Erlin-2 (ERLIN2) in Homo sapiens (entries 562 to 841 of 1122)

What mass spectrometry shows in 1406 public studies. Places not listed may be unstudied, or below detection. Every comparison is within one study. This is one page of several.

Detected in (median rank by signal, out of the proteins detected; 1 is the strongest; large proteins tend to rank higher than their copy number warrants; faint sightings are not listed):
* aortic smooth muscle cells: no. 1500 of 5300 (1 study)
* endothelial colony forming cells: no. 1900 of 8300 (1 study)
* H4 neuroglioma cells: no. 1200 of 3500 (1 study)
* SK-N-BE(2)-C cells: no. 1400 of 4700 (1 study)
* esophageal epithelium: no. 1000 of 2500 (1 study)
* U251 cells: no. 1500 of 5400 (3 studies, 870 to 2000)
* H460 cells: no. 1400 of 4800 (2 studies, 1200 to 1700)
* monocyte-derived mature dendritic cells (Homo sapiens with Human alphaherpesvirus 1): no. 1300 of 3900 (1 study)
* sweat: no. 640 of 920 (2 studies, 620 to 650)
* BE(2)-C cells: no. 1600 of 5400 (2 studies, 1000 to 2100)
* cervical squamous cell carcinoma cells: no. 1700 of 6300 (1 study)
* colon submucosa/wall: no. 1200 of 3000 (1 study)
* dental pulp stem cells: no. 1400 of 4400 (1 study)
* meninges: no. 1100 of 2800 (2 studies, 920 to 1300)
* NALM-6 cells: no. 1900 of 8100 (1 study)
* HPAF-II cells: no. 1100 of 2700 (3 studies, 690 to 1200)
* 92-1 cells: no. 1200 of 2900 (1 study)
* occipital cortex: no. 1300 of 3800 (1 study)
* dentate gyrus: no. 1500 of 4900 (1 study)
* MDA-MB-231 cells: no. 1500 of 4700 (31 studies, middle half 1200 to 2000)
* CD34+ bone marrow cells: no. 1400 of 4100 (1 study)
* UM-UC-3 cells: no. 1400 of 4100 (2 studies, 1100 to 1700)
* ES-2 cells: no. 1500 of 4800 (1 study)
* fibroblasts (Homo sapiens with human cytomegalovirus): no. 1800 of 6600 (1 study)
* lymphoblastoid cells: no. 1300 of 3600 (2 studies, 1200 to 1400)
* pancreatic β-like cell spheroids: no. 1000 of 2400 (1 study)
* fibroblastic foci: no. 1100 of 2700 (1 study)
* type 1 skeletal muscle fibers: no. 940 of 1900 (1 study)
* kidney organoids: no. 1300 of 3800 (2 studies, 1300 to 1400)
* 1411H cells: no. 990 of 2100 (1 study)
* MCF7-TR cells: no. 1200 of 3100 (1 study)
* HGEK-16 gingival keratinocytes (Homo sapiens with Aggregatibacter aphrophilus): no. 1300 of 3300 (1 study)
* bone marrow mesenchymal progenitor cells: no. 1300 of 3500 (1 study)
* SK-N-SH cells (Homo sapiens with Severe acute respiratory syndrome coronavirus 2): no. 1500 of 4600 (1 study)
* blood: no. 1300 of 3400 (1 study)
* medulla oblongata: no. 1200 of 2900 (1 study)
* oocytes: no. 960 of 1900 (1 study)
* A549-ACE2 cells (Homo sapiens with Severe acute respiratory syndrome coronavirus 2): no. 1700 of 5700 (3 studies, 1300 to 2800)
* HPDE cells: no. 1100 of 2500 (1 study)
* SW480 cells: no. 1800 of 6700 (8 studies, middle half 1700 to 1900)
* ChiPS4 cells: no. 1400 of 3900 (1 study)
* QH cells: no. 1300 of 3500 (1 study)
* H1299 cells: no. 1900 of 7300 (3 studies, 1600 to 2000)
* endothelial cells: no. 1200 of 2700 (2 studies, 380 to 1900)
* H1944 cells: no. 1200 of 2700 (1 study)
* Jurkat cells: no. 1800 of 6500 (12 studies, middle half 1400 to 2400)
* HGEK-16 gingival keratinocytes (Homo sapiens with Aggregatibacter actinomycetemcomitans): no. 1300 of 3300 (1 study)
* MD55A3 cells: no. 2000 of 7700 (1 study)
* paraganglioma: no. 1300 of 3500 (1 study)
* dermal microvascular endothelial cells: no. 1900 of 6700 (2 studies, 1000 to 2700)
* alveolar type 2 epithelial cells: no. 1200 of 2600 (1 study)
* CaOV3 cells: no. 1600 of 5000 (1 study)
* placenta barrier model: no. 1900 of 7000 (1 study)
* LUHMES cells: no. 1600 of 4700 (2 studies, 1000 to 2100)
* RMG-1 cells: no. 1100 of 2500 (1 study)
* head and neck squamous cell carcinoma tumor: no. 2200 of 9200 (1 study)
* embryo: no. 790 of 1200 (1 study)
* A549-ACE2 cells: no. 1700 of 5700 (3 studies, 1300 to 2400)
* HGEK-16 gingival keratinocytes: no. 1300 of 3100 (1 study)
* MEG-01 cells: no. 2000 of 7300 (2 studies, 1700 to 2300)
* pancreatic neuroendocrine neoplasm: no. 1900 of 7000 (1 study)
* Caki-1 cells: no. 1300 of 3400 (1 study)
* HD-MB03 cells: no. 1500 of 4300 (2 studies, 1100 to 1900)
* seminal vesicle: no. 990 of 1800 (1 study)
* RS4;11 cells: no. 1800 of 5800 (1 study)
* SQ20B cells: no. 1300 of 3200 (1 study)
* PSN1 cells: no. 2200 of 8900 (1 study)
* PEO1 cells: no. 1900 of 6300 (1 study)
* H1975 cells: no. 1300 of 3000 (1 study)
* intermediate monocytes: no. 1500 of 4100 (1 study)
* SD-1 cells: no. 1800 of 5700 (1 study)
* vertebra: no. 1800 of 5700 (1 study)
* type 2 skeletal muscle fibers: no. 1000 of 1900 (1 study)
* A549 cells (Homo sapiens with Severe acute respiratory syndrome coronavirus 2): no. 1500 of 4100 (4 studies, 920 to 1800)
* PL45 cells: no. 1200 of 2500 (1 study)
* HCT-15 cells: no. 1800 of 5900 (2 studies, 900 to 2800)
* T-ALL cells: no. 2100 of 7500 (1 study)
* Hs 766T cells: no. 1200 of 2400 (2 studies, 970 to 1400)
* RC-K8 cells: no. 2100 of 7800 (1 study)
* HPNE cells: no. 1700 of 4900 (1 study)
* limbal epithelial stem cells: no. 1600 of 4100 (1 study)
* OVSAHO cells: no. 1700 of 5000 (1 study)
* mature monocyte-derived dendritic cells (Homo sapiens with human herpesvirus 2): no. 1500 of 3800 (1 study)
* pancreatic islets: no. 1700 of 4700 (3 studies, 450 to 1900)
* OKF6/TERT1 cells: no. 1600 of 4100 (1 study)
* Caco-2 cells (Homo sapiens with Severe acute respiratory syndrome coronavirus 2): no. 1700 of 5100 (4 studies, 990 to 2600)
* ECRF24 cells: no. 1400 of 3300 (1 study)
* OCI-Ly1 cells: no. 2200 of 7900 (1 study)
* HEK293A cells: no. 1600 of 4400 (1 study)
* choroid plexus organoids: no. 2000 of 6300 (1 study)
* HepaRG cells: no. 1200 of 2200 (3 studies, 740 to 1400)
* CD4+ T cells: no. 2200 of 7700 (2 studies, 840 to 3500)
* HCA2 fibroblasts: no. 1100 of 2000 (1 study)
* ACHN cells: no. 1500 of 3400 (1 study)
* A2780 cells: no. 2100 of 7300 (3 studies, 2100 to 2300)
* parietal cortex: no. 1500 of 3700 (1 study)
* HCT116 cells: no. 1800 of 5400 (31 studies, middle half 1500 to 2400)
* OPM-2 cells: no. 2300 of 8100 (1 study)
* HGEK-16 gingival keratinocytes (Homo sapiens with Aggregatibacter aphrophilus with Aggregatibacter actinomycetemcomitans): no. 1400 of 3300 (1 study)
* anus: no. 1300 of 2600 (1 study)
* uterine fluid: no. 1200 of 2400 (1 study)
* ACH-3P cells: no. 1300 of 2600 (1 study)
* HaCaT cells (Homo sapiens with Human alphaherpesvirus 1): no. 1900 of 5800 (1 study)
* NIH:OVCAR-3 cells: no. 1800 of 4900 (1 study)
* A375 cells: no. 2000 of 6000 (13 studies, middle half 1300 to 2300)
* decidua: no. 1100 of 1900 (1 study)
* skull: no. 1700 of 4200 (2 studies, 1500 to 1800)
* ventricular zone: no. 1300 of 2600 (1 study)
* amygdala: no. 1100 of 1700 (1 study)
* Merkel cell carcinoma xenograft tumor (Homo sapiens with Mus musculus): no. 2700 of 11000 (1 study)
* prostate tumor xenograft: no. 1000 of 1500 (1 study)
* MM.1S cells: no. 1900 of 5400 (7 studies, 400 to 2500)
* SGBS preadipocytes: no. 1300 of 2600 (1 study)
* blood platelets: no. 1400 of 3000 (2 studies, 1200 to 1600)
* motor cortex: no. 1400 of 3000 (1 study)
* HFF-1 cells (Homo sapiens with Monkeypox virus): no. 1400 of 3000 (1 study)
* KM12L4a cells: no. 2000 of 5600 (1 study)
* pelvis: no. 1900 of 5400 (1 study)
* pancreatic stroma: no. 1200 of 2000 (1 study)
* HT-29 cells: no. 2300 of 7500 (5 studies, 1400 to 2600)
* BJ fibroblasts: no. 1300 of 2500 (1 study)
* stem cell-derived cardiomyocyte aggregates: no. 1700 of 4000 (1 study)
* frontal cortex: no. 1600 of 3700 (3 studies, 1100 to 3300)
* MDA-MB-435 cells: no. 1200 of 2000 (1 study)
* mature monocyte-derived dendritic cells: no. 1600 of 3800 (1 study)
* urine: no. 1300 of 2300 (1 study)
* UMRC-2 cells: no. 1300 of 2400 (1 study)
* infrarenal aorta: no. 1300 of 2300 (1 study)
* iPSC-derived myoblasts: no. 2000 of 5700 (1 study)
* CD8+ T cells: no. 1500 of 2900 (1 study)
* LM3 cells: no. 2000 of 5300 (1 study)
* MDA-MB-468 cells: no. 2000 of 5600 (5 studies, 890 to 2700)
* SUIT-2 cells: no. 1300 of 2300 (2 studies)
* U937 cells: no. 2000 of 5400 (6 studies, 1500 to 2400)
* patient-derived glioblastoma cells: no. 1700 of 4100 (1 study)
* dorsolateral prefrontal cortex: no. 1500 of 2800 (1 study)
* pluripotent stem cell-derived neurons: no. 1700 of 4100 (1 study)
* diffuse intrinsic pontine glioma cells: no. 1400 of 2600 (1 study)
* SET-2 cells: no. 2100 of 5900 (1 study)
* left ventricle: no. 2000 of 5000 (5 studies, 1300 to 2300)
* 1BR3-hTERT cells: no. 2400 of 7400 (1 study)
* HK-2 cells (Homo sapiens with Severe acute respiratory syndrome coronavirus 2): no. 1800 of 4300 (1 study)
* AGS cells: no. 2000 of 5300 (3 studies, 1900 to 2400)
* Capan-2 cells: no. 1400 of 2400 (3 studies, 1400 to 1500)
* DU145 cells: no. 2200 of 6200 (2 studies)
* tonsil: no. 1700 of 3600 (2 studies, 1500 to 1900)
* CD8+ CAR-T cells: no. 2300 of 6400 (1 study)
* medulloblastoma: no. 2500 of 7700 (2 studies, 1100 to 3900)
* gingival crevicular fluid (Homo sapiens with microbial community): no. 1400 of 2500 (1 study)
* C-28/I2 cells: no. 1800 of 3800 (1 study)
* HEL92.1.7 cells: no. 2200 of 5800 (1 study)
* JeKo-1 cells: no. 2100 of 5500 (1 study)
* middle temporal gyrus: no. 1600 of 3200 (1 study)
* bronchial epithelial cells (Homo sapiens with Severe acute respiratory syndrome-related coronavirus): no. 2100 of 5400 (1 study)
* thrombus: no. 1400 of 2300 (1 study)
* Caki-2 cells: no. 1700 of 3300 (1 study)
* monocyte-derived mature dendritic cells (Homo sapiens with Human alphaherpesvirus 2): no. 1800 of 3900 (1 study)
* monocyte-derived mature dendritic cells: no. 1800 of 3900 (1 study)
* HL-60 cells: no. 2200 of 5500 (4 studies, 660 to 4000)
* ReN-derived astrocytes: no. 1400 of 2300 (1 study)
* SaOS-2 cells: no. 2100 of 5400 (2 studies)
* PC-3 and PC-3M cells: no. 1500 of 2600 (1 study)
* left ventricle myocardium: no. 1500 of 2700 (2 studies, 1200 to 1800)
* SK-MEL-2 cells: no. 2400 of 6600 (1 study)
* temporal lobe: no. 1800 of 3800 (1 study)
* KMS-34 cells: no. 2000 of 4700 (1 study)
* bronchial epithelial cells (Homo sapiens with Severe acute respiratory syndrome coronavirus 2): no. 2200 of 5400 (1 study)
* GSC456 glioblastoma stem cells: no. 2500 of 7000 (1 study)
* LM2 cells: no. 2500 of 7400 (1 study)
* BxPC-3 cells: no. 1400 of 2400 (1 study)
* adrenal medulla: no. 1500 of 2400 (1 study)
* SK-MEL-239 cells: no. 2000 of 4700 (1 study)
* heart: no. 1900 of 4200 (3 studies, 730 to 2300)
* HCCLM3 cells: no. 2300 of 5800 (1 study)
* BT-474 cells: no. 2300 of 5600 (3 studies, 1500 to 3200)
* sensorimotor cortex: no. 1700 of 3200 (1 study)
* UPMM3 cells: no. 1700 of 3200 (1 study)
* LN-229 cells: no. 1600 of 2900 (1 study)
* UPMM2 cells: no. 1700 of 3000 (1 study)
* Ramos cells: no. 2300 of 5500 (4 studies, 1600 to 2600)
* hepatic progenitor cells: no. 1800 of 3400 (1 study)
* H1688 cells: no. 1500 of 2200 (1 study)
* SF188 cells: no. 1600 of 2800 (1 study)
* MDA-MB-231-LM2 cells: no. 2300 of 5600 (1 study)
* vertebra bone marrow: no. 2300 of 5400 (1 study)
* tear fluid: no. 1800 of 3200 (2 studies, 1600 to 2000)
* T cells: no. 2000 of 4000 (5 studies, 1600 to 3000)
* platelets: no. 1900 of 3500 (3 studies, 1700 to 2100)
* monocyte-derived dendritic cells: no. 1500 of 2100 (1 study)
* A431/CCKBR cells: no. 1900 of 3500 (1 study)
* intestine: no. 1500 of 2200 (1 study)
* BeWo b30 cells: no. 2100 of 4000 (1 study)
* MOLT-4 cells: no. 2500 of 5600 (2 studies, 1600 to 3400)
* VM-Cub-1 cells: no. 1700 of 2400 (1 study)
* stem cell-derived islets: no. 2300 of 4700 (1 study)
* HUVEC-CS cells: no. 2600 of 5900 (1 study)
* premotor cortex: no. 2100 of 3700 (1 study)
* activated CD4+ T cells: no. 2000 of 3400 (1 study)
* NCI-H2030 cells: no. 2600 of 5600 (2 studies, 2300 to 2800)
* chronic lymphocytic leukemia cells: no. 2100 of 3800 (3 studies, 1700 to 2300)
* CHME3 cells: no. 2100 of 3800 (1 study)
* BT40 cells: no. 2400 of 4600 (1 study)
* sonicate fluid: no. 1800 of 2700 (1 study)
* HSC-6 cells: no. 2000 of 3200 (1 study)
* spleen: no. 2000 of 3200 (1 study)
* MKL-1 cells (Homo sapiens with Merkel cell polyomavirus): no. 2200 of 3900 (1 study)
* pelvis bone marrow: no. 2600 of 5500 (1 study)
* cortical plate: no. 1800 of 2600 (1 study)
* SU-DIPGXIII cells: no. 1800 of 2600 (1 study)
* induced regulatory T cells: no. 2200 of 3500 (1 study)
* NCI-H1650 cells: no. 2100 of 3300 (1 study)
* epithelial cells: no. 2000 of 2900 (1 study)
* AMO-1 cells: no. 2700 of 5300 (1 study)
* SW480 and SW620 cells: no. 2200 of 3700 (1 study)
* SNU-C5 cells (Homo sapiens with Escherichia coli): no. 3500 of 9100 (1 study)
* K029A cells: no. 3100 of 6600 (1 study)
* SNU-C5 cells: no. 3400 of 8000 (1 study)
* AC16 cells (Homo sapiens with Severe acute respiratory syndrome coronavirus 2): no. 2500 of 4400 (1 study)
* OV81.2 cells: no. 3300 of 7200 (1 study)
* SW48 cells: no. 2200 of 3400 (1 study)
* A549-ACE2 cells (Homo sapiens with Severe acute respiratory syndrome-related coronavirus): no. 2900 of 5700 (1 study)
* SEM cells: no. 3500 of 8100 (1 study)
* WaGa cells (Homo sapiens with Merkel cell polyomavirus): no. 2500 of 4200 (1 study)
* Burkitt lymphoma tumor: no. 2800 of 4900 (1 study)
* SCaBER cells: no. 3000 of 5400 (1 study)
* lung microvascular endothelial cells: no. 2800 of 4600 (1 study)
* CD4+CCR6+ T cells: no. 2900 of 5000 (1 study)
* lymphoma cell lines: no. 4000 of 9100 (1 study)
* medulloblastoma tumor: no. 4000 of 8300 (1 study)
* SK-BR-3 cells: no. 3300 of 5700 (2 studies, 3200 to 3400)
* naive pluripotent stem cells: no. 3000 of 4300 (1 study)
* cultured breast cell line: no. 3900 of 6900 (1 study)
* NCI-H292 cells: no. 3600 of 6000 (1 study)

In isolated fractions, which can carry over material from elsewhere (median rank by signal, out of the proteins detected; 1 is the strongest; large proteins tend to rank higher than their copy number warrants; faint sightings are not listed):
* HEK293T cells, REEP5-positive ER membrane vesicles: no. 41 of 3700 (1 study)
* KG-1a cells, SMA-resistant membranes: no. 41 of 2700 (1 study)
* HEK293T cells, SEC61b-positive ER membrane vesicles: no. 37 of 1700 (1 study)
* lung adenocarcinoma cell lines, membranes: no. 54 of 2200 (1 study)
* HEK293 cells, polysome fractions 9-10: no. 74 of 2900 (1 study)
* melanoma cells, 40S ribosomal subunits: no. 30 of 460 (1 study)
* K562 cells, SMA-resistant membranes: no. 41 of 710 (1 study)
* retinal pigment epithelium, mitochondria-enriched fraction: no. 120 of 4100 (1 study)
* metastatic melanoma tissue, extracellular vesicles: no. 150 of 6000 (1 study)
* SHEP21N cells, membranes: no. 130 of 3200 (1 study)
* HEK293 cells, polysome fractions 11-20: no. 110 of 2300 (1 study)
* dermal fibroblasts, extracellular matrix: no. 92 of 1400 (1 study)
* fibroblasts, mitochondria-enriched membranes: no. 140 of 3100 (1 study)
* THP-1 macrophages, lipid droplets: no. 100 of 1600 (1 study)
* melanoma cells, 80S monosomes: no. 45 of 250 (1 study)
* Caco-2 cells, membranes: no. 150 of 2600 (1 study)
* SK-N-AS cells, plasma membrane: no. 210 of 4400 (1 study)
* lung fibroblasts, extracellular matrix: no. 95 of 850 (1 study)
* IMR-90 cells, insoluble fraction: no. 280 of 7300 (1 study)
* NLF cells, plasma membrane: no. 220 of 4300 (1 study)
* glioblastoma cells, mitochondria-associated membranes: no. 320 of 7500 (1 study)
* HEK293T cells, microsomes: no. 290 of 6400 (1 study)
* liver, microsomes: no. 230 of 3800 (1 study)
* Kelly cells, plasma membrane: no. 220 of 3400 (1 study)
* L363 cells, cell surface: no. 210 of 3000 (1 study)
* IMR-5 cells, plasma membrane: no. 260 of 4500 (1 study)
* iPSC-derived cardiac fibroblast matrix, decellularized extracellular matrix: no. 300 of 5700 (1 study)
* adipocytes, mitochondria: no. 180 of 2000 (1 study)
* skin, amyloid fibril extract: no. 180 of 1900 (1 study)
* myeloma cell lines, cell surface: no. 120 of 850 (1 study)
* A549 cells, early endosomes (Homo sapiens with Influenza A virus): no. 370 of 7400 (1 study)
* kidney tubulointerstitium, cellular fraction: no. 200 of 2000 (1 study)
* kidney organoids, cell surface: no. 86 of 350 (1 study)
* adipocytes, extracellular vesicles: no. 140 of 920 (1 study)
* SH-SY5Y cells, extracellular neuromelanin-like granules: no. 200 of 1900 (1 study)
* Ewing sarcoma xenograft tumors, plasma membrane (Homo sapiens with Mus musculus): no. 200 of 1800 (1 study)
* HL-60 cells, SMA-resistant membranes: no. 180 of 1400 (1 study)
* ARPE-19 cells, late endosomes: no. 230 of 2400 (1 study)
* T47D cells, mitochondria: no. 220 of 2100 (1 study)
* HEK293F cells, microsomes: no. 300 of 3500 (1 study)
* MRC-5 cells, membranes: no. 270 of 2800 (1 study)
* angular gyrus, sarkosyl-insoluble fraction: no. 450 of 7500 (1 study)
* SK-N-BE(2)-C cells, plasma membrane: no. 370 of 4900 (1 study)
* myoblasts, membranes: no. 290 of 3000 (1 study)
* foreskin fibroblasts, nucleus: no. 350 of 4500 (1 study)
* fibroblasts, mitochondria: no. 260 of 2300 (1 study)
* engineered vascular tissue, ECM-enriched extract (guanidine): no. 490 of 7800 (1 study)